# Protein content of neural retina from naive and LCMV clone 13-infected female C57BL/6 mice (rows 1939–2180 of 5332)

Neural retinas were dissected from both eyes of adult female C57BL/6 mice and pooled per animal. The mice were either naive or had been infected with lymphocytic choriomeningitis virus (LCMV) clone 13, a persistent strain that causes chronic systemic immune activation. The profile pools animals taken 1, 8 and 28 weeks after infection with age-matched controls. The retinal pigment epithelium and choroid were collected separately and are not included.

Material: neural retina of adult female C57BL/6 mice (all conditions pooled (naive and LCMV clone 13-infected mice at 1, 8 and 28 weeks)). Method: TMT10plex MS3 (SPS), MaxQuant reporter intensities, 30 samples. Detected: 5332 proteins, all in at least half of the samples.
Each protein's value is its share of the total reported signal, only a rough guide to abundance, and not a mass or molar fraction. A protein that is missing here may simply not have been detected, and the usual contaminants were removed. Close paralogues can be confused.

Gucy2f (Retinal guanylyl cyclase 2): 50 ppm; Copz1 (Coatomer subunit zeta-1): 50 ppm; Tmem35a (Novel acetylcholine receptor chaperone): 50 ppm; Thoc1 (THO complex subunit 1): 49 ppm; RtcA (RNA 3'-terminal phosphate cyclase): 49 ppm; Ppfia2 (Liprin-alpha-2): 49 ppm; Nedd8 (Ubiquitin-like protein NEDD8): 49 ppm; Cbr3 (Carbonyl reductase [NADPH] 3): 49 ppm; Dhrs4 (Dehydrogenase/reductase SDR family member 4): 49 ppm; Gsk3a (Glycogen synthase kinase-3 alpha): 49 ppm; Sec23ip (SEC23-interacting protein): 49 ppm; Hint2 (Adenosine 5'-monophosphoramidase HINT2): 49 ppm; Surf6 (Surfeit locus protein 6): 49 ppm; Gcsh (Glycine cleavage system H protein, mitochondrial): 49 ppm; Gabra1 (Gamma-aminobutyric acid receptor subunit alpha-1): 49 ppm; Prkg1 (cGMP-dependent protein kinase 1): 49 ppm; Dock9 (Dedicator of cytokinesis protein 9): 49 ppm; Trappc4 (Trafficking protein particle complex subunit 4): 49 ppm; Ganc (Neutral alpha-glucosidase C): 49 ppm; Micos13 (MICOS complex subunit MIC13): 49 ppm; Eif4e (Eukaryotic translation initiation factor 4E): 49 ppm; Ptprd (Receptor-type tyrosine-protein phosphatase delta): 49 ppm; Agk (Acylglycerol kinase, mitochondrial): 49 ppm; Psmd9 (26S proteasome non-ATPase regulatory subunit 9): 49 ppm.
Ensa (Alpha-endosulfine): 48 ppm; Mpdz (Multiple PDZ domain protein): 48 ppm; Wapl (Wings apart-like protein homolog): 48 ppm; Emc1 (ER membrane protein complex subunit 1): 48 ppm; Tpm1 (Tropomyosin alpha-1 chain): 48 ppm; Cds1 (Phosphatidate cytidylyltransferase 1): 48 ppm; Mcts1 (Malignant T-cell-amplified sequence 1): 48 ppm; Cfap36 (Cilia- and flagella-associated protein 36): 48 ppm; Blvrb (Flavin reductase (NADPH)): 48 ppm; Hsdl2 (Hydroxysteroid dehydrogenase-like protein 2): 48 ppm; Rras (Ras-related protein R-Ras): 48 ppm; Rad23a (UV excision repair protein RAD23 homolog A): 48 ppm; Adss2 (Adenylosuccinate synthetase isozyme 2): 48 ppm; Kif3b (Kinesin-like protein KIF3B): 48 ppm; Tgm2 (Protein-glutamine gamma-glutamyltransferase 2): 48 ppm; Epn1 (Epsin-1): 48 ppm; Mbnl2 (Muscleblind-like protein 2): 48 ppm; Tmx4 (Thioredoxin-related transmembrane protein 4): 48 ppm; Dkc1 (H/ACA ribonucleoprotein complex subunit DKC1): 48 ppm; Syne2 (Nesprin-2): 48 ppm; Chmp2a (Charged multivesicular body protein 2a): 48 ppm; Nasp (Nuclear autoantigenic sperm protein): 48 ppm; Lactb (Serine beta-lactamase-like protein LACTB, mitochondrial): 48 ppm; Abhd16a (Phosphatidylserine lipase ABHD16A): 48 ppm.
Ubxn6 (UBX domain-containing protein 6): 48 ppm; Sec61a1 (Protein transport protein Sec61 subunit alpha isoform 1): 48 ppm; Acp1 (Low molecular weight phosphotyrosine protein phosphatase): 48 ppm; Msh6 (DNA mismatch repair protein Msh6): 47 ppm; Cyrib (CYFIP-related Rac1 interactor B): 47 ppm; Rpl35a (Large ribosomal subunit protein eL33): 47 ppm; Ncdn (Neurochondrin): 47 ppm; Alkbh5 (RNA demethylase ALKBH5): 47 ppm; Fam136a (Protein FAM136A): 47 ppm; Dsp (Desmoplakin): 47 ppm; Myo1b (Unconventional myosin-Ib): 47 ppm; Arfgap2 (ADP-ribosylation factor GTPase-activating protein 2): 47 ppm; Ccdc12 (Coiled-coil domain-containing protein 12): 47 ppm; Denr (Density-regulated protein): 47 ppm; Psme3 (Proteasome activator complex subunit 3): 47 ppm; Trappc11 (Trafficking protein particle complex subunit 11): 47 ppm; Slc30a9 (Proton-coupled zinc antiporter SLC30A9, mitochondrial): 47 ppm; Pgm2 (Phosphopentomutase): 47 ppm; Mmut (Methylmalonyl-CoA mutase, mitochondrial): 47 ppm; Clpp (ATP-dependent Clp protease proteolytic subunit, mitochondrial): 47 ppm; Q91V76 (Ester hydrolase C11orf54 homolog): 47 ppm; Scly (Selenocysteine lyase): 47 ppm; Tmx2 (Thioredoxin-related transmembrane protein 2): 47 ppm; Nipbl (Nipped-B-like protein): 47 ppm.
Fis1 (Mitochondrial fission 1 protein): 47 ppm; Map1s (Microtubule-associated protein 1S): 47 ppm; Vbp1 (Prefoldin subunit 3): 47 ppm; Ppif (Peptidyl-prolyl cis-trans isomerase F, mitochondrial): 47 ppm; Rorb (Nuclear receptor ROR-beta): 47 ppm; Gfus (GDP-L-fucose synthase): 46 ppm; Umps (Uridine 5'-monophosphate synthase): 46 ppm; Sgtb (Small glutamine-rich tetratricopeptide repeat-containing protein beta): 46 ppm; Osbp2 (Oxysterol-binding protein 2): 46 ppm; Arhgap32 (Rho GTPase-activating protein 32): 46 ppm; Cpe (Carboxypeptidase E): 46 ppm; Isyna1 (Inositol-3-phosphate synthase 1): 46 ppm; Prnp (Major prion protein): 46 ppm; Rab3gap1 (Rab3 GTPase-activating protein catalytic subunit): 46 ppm; Tbcb (Tubulin-folding cofactor B): 46 ppm; Ablim2 (Actin-binding LIM protein 2): 46 ppm; Cd9 (CD9 antigen): 46 ppm; Psmd8 (26S proteasome non-ATPase regulatory subunit 8): 46 ppm; Slc8a1 (Sodium/calcium exchanger 1): 46 ppm; Sh3glb1 (Endophilin-B1): 46 ppm; Mta1 (Metastasis-associated protein MTA1): 46 ppm; Stub1 (E3 ubiquitin-protein ligase CHIP): 46 ppm; Cstf3 (Cleavage stimulation factor subunit 3): 46 ppm; Sec13 (Protein SEC13 homolog): 46 ppm.
Anxa4 (Annexin A4): 46 ppm; Papss1 (Bifunctional 3'-phosphoadenosine 5'-phosphosulfate synthase 1): 46 ppm; Sri (Sorcin): 45 ppm; Tollip (Toll-interacting protein): 45 ppm; Ppfia3 (Liprin-alpha-3): 45 ppm; Pde12 (2',5'-phosphodiesterase 12): 45 ppm; Arfgap1 (ADP-ribosylation factor GTPase-activating protein 1): 45 ppm; Klc3 (Kinesin light chain 3): 45 ppm; Trir (Telomerase RNA component interacting RNase): 45 ppm; Arxes2/Arxes1 (Adipocyte-related X-chromosome expressed sequence 2): 45 ppm; Pgam5 (Serine/threonine-protein phosphatase PGAM5, mitochondrial): 45 ppm; Stx12 (Syntaxin-12): 45 ppm; Gak (Cyclin-G-associated kinase): 45 ppm; Zmat2 (Zinc finger matrin-type protein 2): 45 ppm; Ggt7 (Glutathione hydrolase 7): 45 ppm; Ifit3 (Interferon-induced protein with tetratricopeptide repeats 3): 45 ppm; Hmgcl (Hydroxymethylglutaryl-CoA lyase, mitochondrial): 45 ppm; Cpne5 (Copine-5): 45 ppm; Cdk11b (Cyclin-dependent kinase 11B): 44 ppm; Ppp1r12a (Protein phosphatase 1 regulatory subunit 12A): 44 ppm; Irgm1 (Immunity-related GTPase family M protein 1): 44 ppm; Nmral1 (NmrA-like family domain-containing protein 1): 44 ppm; Fam177a1 (Protein FAM177A1): 44 ppm; Pgap1 (GPI inositol-deacylase): 44 ppm.
Nr2e3 (Photoreceptor-specific nuclear receptor): 44 ppm; Acsf2 (Medium-chain acyl-CoA ligase ACSF2, mitochondrial): 44 ppm; Hsd17b8 ((3R)-3-hydroxyacyl-CoA dehydrogenase): 44 ppm; Gcat (2-amino-3-ketobutyrate coenzyme A ligase, mitochondrial): 44 ppm; Epb41l5 (Band 4.1-like protein 5): 44 ppm; Folh1 (Glutamate carboxypeptidase 2): 44 ppm; Paf1 (RNA polymerase II-associated factor 1 homolog): 44 ppm; Nfyc (Nuclear transcription factor Y subunit gamma): 44 ppm; Gpx1 (Glutathione peroxidase 1): 44 ppm; Ano2 (Anoctamin-2): 44 ppm; Dcaf7 (DDB1- and CUL4-associated factor 7): 44 ppm; Nudcd1 (NudC domain-containing protein 1): 44 ppm; Edf1 (Endothelial differentiation-related factor 1): 44 ppm; Macrod1 (ADP-ribose glycohydrolase MACROD1): 44 ppm; Uchl3/Uchl4 (Ubiquitin carboxyl-terminal hydrolase isozyme L3): 43 ppm; Coro7 (Coronin-7): 43 ppm; Dpf3 (Zinc finger protein DPF3): 43 ppm; Ndufa11 (NADH dehydrogenase [ubiquinone] 1 alpha subcomplex subunit 11): 43 ppm; Czib (CXXC motif containing zinc binding protein): 43 ppm; Them4 (Acyl-coenzyme A thioesterase THEM4): 43 ppm; Septin9 (Septin-9): 43 ppm; Cpsf1 (Cleavage and polyadenylation specificity factor subunit 1): 43 ppm; Eci2 (Enoyl-CoA delta isomerase 2): 43 ppm; Tra2a (Transformer-2 protein homolog alpha): 43 ppm.
Dhrs7 (Dehydrogenase/reductase SDR family member 7): 43 ppm; Isca2 (Iron-sulfur cluster assembly 2 homolog, mitochondrial): 43 ppm; Galk2 (N-acetylgalactosamine kinase): 43 ppm; Flot2 (Flotillin-2): 43 ppm; Eif2a (Eukaryotic translation initiation factor 2A): 43 ppm; Gtf2e1 (General transcription factor IIE subunit 1): 43 ppm; Myh11 (Myosin-11): 43 ppm; Galk1 (Galactokinase): 43 ppm; Mbd2 (Methyl-CpG-binding domain protein 2): 43 ppm; Brd2 (Bromodomain-containing protein 2): 42 ppm; Ttyh1 (Protein tweety homolog 1): 42 ppm; Aqp1 (Aquaporin-1): 42 ppm; Crot (Peroxisomal carnitine O-octanoyltransferase): 42 ppm; Ppp1r21 (Protein phosphatase 1 regulatory subunit 21): 42 ppm; Acbd3 (Golgi resident protein GCP60): 42 ppm; Stk24 (Serine/threonine-protein kinase 24): 42 ppm; Clcc1 (Chloride channel CLIC-like protein 1): 42 ppm; Pitpnm3 (Membrane-associated phosphatidylinositol transfer protein 3): 42 ppm; Bag5 (BAG family molecular chaperone regulator 5): 42 ppm; Armc8 (Armadillo repeat-containing protein 8): 42 ppm; Gtf2b (Transcription initiation factor IIB): 42 ppm; Slc1a4 (Neutral amino acid transporter A): 42 ppm; Lpgat1 (Acyl-CoA:lysophosphatidylglycerol acyltransferase 1): 42 ppm; Pogz (Pogo transposable element with ZNF domain): 42 ppm.
Ppie (Peptidyl-prolyl cis-trans isomerase E): 42 ppm; Cnpy3 (Protein canopy homolog 3): 42 ppm; Ndufaf2 (NADH dehydrogenase [ubiquinone] 1 alpha subcomplex assembly factor 2): 42 ppm; Kifbp (KIF-binding protein): 42 ppm; Larp1 (La-related protein 1): 42 ppm; Gtf3c1 (General transcription factor 3C polypeptide 1): 41 ppm; Emc7 (Endoplasmic reticulum membrane protein complex subunit 7): 41 ppm; Pmpca (Mitochondrial-processing peptidase subunit alpha): 41 ppm; Btf3 (Transcription factor BTF3): 41 ppm; Mpi (Mannose-6-phosphate isomerase): 41 ppm; Fermt2 (Fermitin family homolog 2): 41 ppm; Fnbp1 (Formin-binding protein 1): 41 ppm; Mylk (Myosin light chain kinase, smooth muscle): 41 ppm; Ppp2r5a (Serine/threonine-protein phosphatase 2A 56 kDa regulatory subunit alpha isoform): 41 ppm; Diras1 (GTP-binding protein Di-Ras1): 41 ppm; Btf3l4 (Transcription factor BTF3 homolog 4): 41 ppm; Pin1 (Peptidyl-prolyl cis-trans isomerase NIMA-interacting 1): 41 ppm; Ncbp3 (Nuclear cap-binding protein subunit 3): 41 ppm; Amacr (Alpha-methylacyl-CoA racemase): 41 ppm; Tars3 (Threonine--tRNA ligase 2, cytoplasmic): 41 ppm; Vps26a (Vacuolar protein sorting-associated protein 26A): 41 ppm; Ankmy2 (Ankyrin repeat and MYND domain-containing protein 2): 41 ppm; Crygb (Gamma-crystallin B): 41 ppm; Atg3 (Ubiquitin-like-conjugating enzyme ATG3): 41 ppm.
Cstf2 (Cleavage stimulation factor subunit 2): 41 ppm; Msra (Mitochondrial peptide methionine sulfoxide reductase): 41 ppm; Exog (Nuclease EXOG, mitochondrial): 41 ppm; Dffa (DNA fragmentation factor subunit alpha): 41 ppm; Ptpmt1 (Phosphatidylglycerophosphatase and protein-tyrosine phosphatase 1): 41 ppm; Pcyt2 (Ethanolamine-phosphate cytidylyltransferase): 41 ppm; Znf207 (BUB3-interacting and GLEBS motif-containing protein ZNF207): 41 ppm; Mfap1b/Mfap1a (Microfibrillar-associated protein 1B): 40 ppm; Asph (Aspartyl/asparaginyl beta-hydroxylase): 40 ppm; Timm23 (Mitochondrial import inner membrane translocase subunit Tim23): 40 ppm; Tusc3 (Dolichyl-diphosphooligosaccharide--protein glycosyltransferase subunit TUSC3): 40 ppm; Gatad2a (Transcriptional repressor p66 alpha): 40 ppm; Pmm2 (Phosphomannomutase 2): 40 ppm; Supv3l1 (ATP-dependent RNA helicase SUPV3L1, mitochondrial): 40 ppm; Smarcb1 (SWI/SNF-related matrix-associated actin-dependent regulator of chromatin subfamily B member 1): 40 ppm; Crybb1 (Beta-crystallin B1): 40 ppm; Tmem30a (Cell cycle control protein 50A): 40 ppm; Nup107 (Nuclear pore complex protein Nup107): 40 ppm; Tmem201 (Transmembrane protein 201): 40 ppm; Nup214 (Nuclear pore complex protein Nup214): 40 ppm; Srsf6 (Serine/arginine-rich splicing factor 6): 40 ppm; Hm13 (Signal peptide peptidase): 40 ppm; Rdh14 (Retinol dehydrogenase 14): 40 ppm; Stxbp5 (Syntaxin-binding protein 5): 40 ppm.
Rragc (Ras-related GTP-binding protein C): 40 ppm; Akap8 (A-kinase anchor protein 8): 40 ppm; Tpm2 (Tropomyosin beta chain): 40 ppm; Amer2 (APC membrane recruitment protein 2): 40 ppm; Comt (Catechol O-methyltransferase): 40 ppm; Ptp4a2 (Protein tyrosine phosphatase type IVA 2): 40 ppm; Trappc12 (Trafficking protein particle complex subunit 12): 40 ppm; Nif3l1 (NIF3-like protein 1): 40 ppm; Tpmt (Thiopurine S-methyltransferase): 40 ppm; Rae1 (mRNA export factor): 40 ppm; Prkrip1 (PRKR-interacting protein 1): 40 ppm; Vps45 (Vacuolar protein sorting-associated protein 45): 40 ppm; Xrcc6 (X-ray repair cross-complementing protein 6): 40 ppm; Clybl (Citramalyl-CoA lyase, mitochondrial): 40 ppm; Kyat1 (Kynurenine--oxoglutarate transaminase 1): 40 ppm; Tagln2 (Transgelin-2): 39 ppm; Emd (Emerin): 39 ppm; Prrc2a (Protein PRRC2A): 39 ppm; Hdac6 (Protein deacetylase HDAC6): 39 ppm; Gc (Vitamin D-binding protein): 39 ppm; Arid1a (AT-rich interactive domain-containing protein 1A): 39 ppm; Ighm (Immunoglobulin heavy constant mu): 39 ppm; Thy1 (Thy-1 membrane glycoprotein): 39 ppm; Cul2 (Cullin-2): 39 ppm.
Chchd6 (MICOS complex subunit Mic25): 39 ppm; Arpc5 (Actin-related protein 2/3 complex subunit 5): 39 ppm.